Title: Felis catus CHCHD3 Coiled-coil-helix-coiled-coil-helix domain containing 3

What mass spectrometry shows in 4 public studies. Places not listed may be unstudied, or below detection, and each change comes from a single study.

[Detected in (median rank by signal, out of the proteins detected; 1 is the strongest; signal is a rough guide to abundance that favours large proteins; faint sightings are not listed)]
• heart  #160 of 530 (1 study)
• oocytes  #460 of 3200 (1 study)
• renal cortex  #500 of 2600 (1 study)
• skeletal muscle  #530 of 2100 (1 study)
• renal medulla  #570 of 2400 (1 study)